NHS (Actin remodeling regulator NHS) in Homo sapiens

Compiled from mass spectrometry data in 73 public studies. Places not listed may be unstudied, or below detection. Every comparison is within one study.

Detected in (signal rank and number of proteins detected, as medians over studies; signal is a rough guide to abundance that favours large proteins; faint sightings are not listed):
Flp-In T-REx 293 cells; rank 850 of 8300 (1 study)
renal proximal tubular epithelial cells; rank 1100 of 7500 (1 study)
renal proximal tubular epithelial cells (Homo sapiens with BK polyomavirus); rank 1200 of 7500 (1 study)
urothelial cells (Homo sapiens with BK polyomavirus); rank 1900 of 7500 (1 study)
urothelial cells; rank 2000 of 7500 (1 study)
kidney tubular epithelial cells; rank 2500 of 9200 (1 study)
ovarian clear cell carcinoma cells; rank 2300 of 6100 (1 study)
BT-20 cells; rank 2600 of 8100 (1 study)
proximal tubular epithelial cells; rank 2500 of 6400 (1 study)
PSN1 cells; rank 3300 of 8900 (1 study)
ARPE-19 cells; rank 3200 of 8300 (1 study)
RCC4 cells; rank 2900 of 6300 (1 study)
SK-MEL-147 cells; rank 3300 of 8000 (1 study)
NCI-H1975 cells; rank 3400 of 7900 (1 study)
soleus muscle; rank 3000 of 5800 (1 study)
OE33 cells; rank 2400 of 3700 (1 study)
A549-ACE2 cells (Homo sapiens with Severe acute respiratory syndrome coronavirus 2); rank 3200 of 6300 (1 study)
SNU-423 cells; rank 3200 of 6600 (1 study)
BLM cells; rank 3600 of 7700 (1 study)
pancreatic cancer cells; rank 3300 of 6300 (1 study)
A549-ACE2 cells; rank 3600 of 6300 (1 study)
N/TERT-1 keratinocytes; rank 3800 of 6900 (1 study)
A549 cells (Homo sapiens with Influenza A virus); rank 4400 of 8800 (2 studies, 3600 to 5200)
D283 Med cells; rank 4600 of 9600 (1 study)
K029A cells; rank 3800 of 6300 (1 study)
kidney; rank 4000 of 6400 (1 study)
skeletal muscle; rank 3500 of 5100 (1 study)
Hep3B2.1-7 cells; rank 4100 of 6600 (1 study)
valve interstitial cells; rank 4600 of 7600 (1 study)
A549 cells; rank 4700 of 7700 (8 studies, middle half 3300 to 5100)
DLD-1 cells; rank 4400 of 6600 (3 studies, 1800 to 6000)
thoracic aorta; rank 4500 of 6800 (1 study)
HEK293 cells; rank 5100 of 8700 (3 studies, 1700 to 7100)
GAMG cells; rank 4900 of 7400 (1 study)
A431 cells; rank 5100 of 7900 (1 study)
MDA-MB-231 cells; rank 5100 of 7700 (3 studies, 3200 to 5400)
U-87 MG cells; rank 5100 of 7900 (2 studies, 4700 to 5600)
HT-1080 cells; rank 5400 of 8500 (2 studies, 5000 to 5800)
PC-3 cells; rank 5600 of 8300 (2 studies, 5100 to 6100)
MCF7 cells; rank 5600 of 8300 (3 studies, 2000 to 5800)
SH-SY5Y cells; rank 5900 of 9000 (2 studies, 5900 to 6000)
LS180 cells; rank 6600 of 11000 (1 study)
HaCaT cells; rank 5800 of 8400 (1 study)
NCI-H660 cells; rank 6400 of 9500 (1 study)
SNU-C5 cells (Homo sapiens with Escherichia coli); rank 6300 of 9100 (1 study)
HCT116 cells; rank 7000 of 11000 (1 study)
Huh7 cells; rank 7600 of 11000 (1 study)

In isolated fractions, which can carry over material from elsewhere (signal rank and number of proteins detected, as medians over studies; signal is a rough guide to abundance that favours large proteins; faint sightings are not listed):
A549 cells, early endosomes (Homo sapiens with Influenza A virus); rank 1100 of 7400 (1 study)
A549 cells, late endosomes (Homo sapiens with Influenza A virus); rank 2000 of 7200 (1 study)

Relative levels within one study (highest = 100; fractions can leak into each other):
pleura cancer cell lines 100, thyroid cancer cells 55, endometrium cancer cell lines 45, upper aerodigestive tract cancer cell lines 41, down to soft tissue cancer cell lines 8
HCC1954 cells 100, HCC1187 cells 62, HCC70 cells 54, HCC1937 cells 54, down to SK-BR-3 cells 17
SUM149PT cells 100, BT-20 cells 90, CAL-51 cells 83, MDA-MB-157 cells 71, down to T47D cells 26
MDA-MB-231 cells 100, HCC1599 cells 84, MDA-MB-453 cells 82, MDA-MB-468 cells 82, down to BT-549 cells 53
SK-MEL-147 cells 100, NCI-H1975 cells 96, BLM cells 82, A431 cells 35, down to LPS141 cells 12

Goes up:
human A549-ACE2 cells; SARS-CoV-2 infection (24 h) vs uninfected: 1.3-fold (n=2)
embryoid bodies differentiated from human hi12 iPSCs vs human hi12 induced pluripotent stem cells; embryoid bodies vs iPSCs: 1.9-fold (n=3)
human HEK cells with inducible His-tagged SPG7; doxycycline-induced SPG7 E409Q vs uninduced (DMSO): 1.6-fold (n=5)
human hiPSC-derived Ngn2-induced neurons vs human hiPSCs; Ngn2-induced neurons (18 days) vs hiPSCs: 4.6-fold (n=2)
human Ff-I01 iPSCs differentiated into hepatocyte-like cells in 2D culture; day 13 of differentiation vs day 0 iPSCs: 2.1-fold (n=3)
human Ff-I01 iPSCs differentiated into hepatocyte-like cells in 2D culture; day 17 of differentiation vs day 0 iPSCs: 3.9-fold (n=2)
human K029A melanoma cells; chronic BRAF-inhibitor resistant vs parental, both DMSO-treated: 15-fold (n=3)
in vitro differentiated human SGBS adipocytes; 10 µM TBBPA vs DMSO (8 days): 1.8-fold (n=4)
in vitro differentiated human SGBS adipocytes; 10 µM TCBPA vs DMSO (8 days): 1.9-fold (n=4)

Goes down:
adrenal gland tissue from children; adrenocortical tumour vs normal adrenal tissue: 1.8-fold (n=32)
cultured human cells; covalent PIN1 inhibitor CL41 vs DMSO: 1.8-fold (n=2)
cultured human cells; covalent PIN1 inhibitor CL71 vs DMSO: 1.4-fold (n=2)
human HEK293 wild-type cells; hypoxia (1% O2, 1 week) vs normoxia (21% O2): 1.9-fold (n=3)
human IMR90 lung fibroblasts; replicative senescent vs proliferative cells: quantified only in Proliferative (n=4)
H9 human embryonic stem cells differentiating into induced neurons by NGN2 induction; day 1 vs day 0 of neuronal differentiation: 1.3-fold (n=2)
H9 human embryonic stem cells differentiating into induced neurons by NGN2 induction; day 8 vs day 0 of neuronal differentiation: 1.4-fold (n=2)
H9 human embryonic stem cells differentiating into induced neurons by NGN2 induction; day 10 vs day 0 of neuronal differentiation: 1.6-fold (n=2)
H9 human embryonic stem cells differentiating into induced neurons by NGN2 induction; day 12 vs day 0 of neuronal differentiation: 1.4-fold (n=2)
human Ff-I01 iPSCs differentiated into hepatocyte-like cells in 2D culture; day 4 of differentiation vs day 0 iPSCs: 1.7-fold (n=2)
human Ff-I01 iPSCs differentiated into hepatocyte-like cells in 2D culture; day 7 of differentiation vs day 0 iPSCs: 1.7-fold (n=3)
human Ff-I01 iPSCs differentiated into hepatocyte-like cells in 2D culture; day 9 of differentiation vs day 0 iPSCs: 1.8-fold (n=3)
human MCF7 breast cancer cells; STARD7 shRNA knockdown vs control shRNA: 1.9-fold (n=3)
human MCF7 breast cancer cells; long-term estrogen deprivation vs parental regular medium: 1.6-fold (n=3)
human SH-SY5Y neuroblastoma cells; differentiation for 10 days vs undifferentiated, wild type: 2.2-fold (n=3)

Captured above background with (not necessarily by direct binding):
streptavidin pull-downs of biotinylated proteins from CD9-knockout human A549 lung epithelial cells; CD9-TurboID vs cytosolic TurboID, 30 min biotin: quantified only in CD9 uninfected 30 min (n=3)
streptavidin pull-downs of biotinylated proteins from human HEK293 (Flp-In T-REx) cells expressing PSMA4-miniTurbo vs streptavidin pull-downs of biotinylated proteins from human HEK293 (Flp-In T-REx) cells expressing miniTurbo alone; PSMA4-miniTurbo pull-down vs miniTurbo-only control pull-down, both untreated: 2-fold (n=4)
streptavidin pull-downs from human Flp-In T-REx HEK293 cells expressing BirA* fusion proteins, treated with tetracycline and biotin; EPHB6-BirA*-FLAG pull-down vs YFP-BirA*-FLAG control: quantified only in EPHB6 bait (n=3)
streptavidin pull-downs from human HLF hepatocellular carcinoma cells expressing doxycycline-induced BirA-tagged proteins; BirA-alpha-catenin pull-down vs BirA empty vector: quantified only in BirA-CTNNA1 (n=3)
streptavidin pull-downs of biotinylated proteins from human MRC-5/hTERT lung fibroblasts expressing TurboID fusions; TYK2-TurboID vs TurboID-GFP-NES, both with IFN-α2 for 20 min: 29-fold (n=3)

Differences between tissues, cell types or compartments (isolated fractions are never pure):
Homo sapiens A549 cells; late vs early endosomes, infected without amphotericin B: 2-fold lower (n=3)

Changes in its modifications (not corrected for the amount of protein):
S1046 phosphorylation (Q6T4R5): human cardiac myocytes (HCM) in culture; 10% serum (10 min) vs untreated: 3.4-fold lower (n=4)
S1046 phosphorylation (Q6T4R5): human ML-1 cells; 10% serum (10 min) vs untreated: 4.5-fold lower (n=4)
S1062 phosphorylation (Q6T4R5): human cardiac myocytes (HCM) in culture; 10% serum (10 min) vs untreated: 2.4-fold lower (n=4)
S1176 phosphorylation (Q6T4R5): human cardiac myocytes (HCM) in culture; 10% serum (10 min) vs untreated: 2-fold higher (n=4)
S1542 phosphorylation (Q6T4R5): human DLD-1 cells; 10% serum (10 min) vs untreated: 12-fold higher (n=4)
S1574 phosphorylation (Q6T4R5): human DLD-1 cells; 10% serum (10 min) vs untreated: 18-fold higher (n=4)
S271 phosphorylation (Q6T4R5): human A549 cells; HBSS starvation (1 h) vs fed DMEM: 1.7-fold higher (n=6)
S271 phosphorylation (Q6T4R5): human cardiac myocytes (HCM) in culture; 10% serum (10 min) vs untreated: 2.4-fold lower (n=4)
S287 phosphorylation (Q6T4R5): human cardiac myocytes (HCM) in culture; 10% serum (10 min) vs untreated: 8.4-fold higher (n=4)
S292 phosphorylation (Q6T4R5): human ML-1 cells; 10% serum (10 min) vs untreated: 35-fold higher (n=4)
S415 phosphorylation (Q6T4R5): human ACHN kidney cancer cells with RICTOR shRNA vs human ACHN kidney cancer cells with scrambled shRNA; RICTOR shRNA vs scrambled shRNA, both not irradiated: 2.7-fold higher (n=4)
S415 phosphorylation (Q6T4R5): human OVCAR5 ovarian cancer cells; cisplatin for 24 h vs untreated, V5-CT45 cells: 1.9-fold higher (n=4)
S415 phosphorylation (Q6T4R5): human RPE1 epithelial cells; DYRK1B-SFB overexpression (doxycycline, 36 h) vs DYRK1B control line: 1.4-fold lower (n=2)
S418 phosphorylation (Q6T4R5): human ACHN kidney cancer cells with RICTOR shRNA vs human ACHN kidney cancer cells with scrambled shRNA; RICTOR shRNA vs scrambled shRNA, both not irradiated: 5-fold higher (n=4)
S471 phosphorylation (Q6T4R5): human DLD-1 cells; 10% serum (10 min) vs untreated: 1.5-fold higher (n=4)
S471 phosphorylation (Q6T4R5): human ML-1 cells; 10% serum (10 min) vs untreated: 1.5-fold higher (n=4)
S479 phosphorylation (Q6T4R5): human OVCAR5 ovarian cancer cells; cisplatin for 24 h vs untreated, V5-CT45 cells: 2.3-fold lower (n=4)
S551 phosphorylation (Q6T4R5): human cardiac myocytes (HCM) in culture; 10% serum (10 min) vs untreated: 26-fold higher (n=4)
S551 phosphorylation (Q6T4R5): human DLD-1 cells; 10% serum (10 min) vs untreated: 70-fold higher (n=4)
S571 phosphorylation (Q6T4R5): human BT-474 cells; 10% serum (10 min) vs untreated: 5.2-fold lower (n=4)
S571 phosphorylation (Q6T4R5): human DLD-1 cells; 10% serum (10 min) vs untreated: 110-fold lower (n=4)
S739 phosphorylation (Q6T4R5): human OVCAR5 ovarian cancer cells; cisplatin for 24 h vs untreated, V5-CT45 cells: 2.2-fold lower (n=4)
T1262 phosphorylation (Q6T4R5): human RPE-1 retinal pigment epithelial cells; DYRK1A(WT)-SFB overexpression vs parental: 1.7-fold lower (n=4)
T1262 phosphorylation (Q6T4R5): human RPE-1 retinal pigment epithelial cells; kinase-dead DYRK1A(K188R)-SFB vs wild-type DYRK1A-SFB overexpression: 2.4-fold higher (n=4)
T997 phosphorylation (Q6T4R5): human RPE-1 retinal pigment epithelial cells; DYRK1A(WT)-SFB overexpression vs parental: 2.3-fold higher (n=4)
T997 phosphorylation (Q6T4R5): human RPE-1 retinal pigment epithelial cells; kinase-dead DYRK1A(K188R)-SFB vs wild-type DYRK1A-SFB overexpression: 2.1-fold lower (n=4)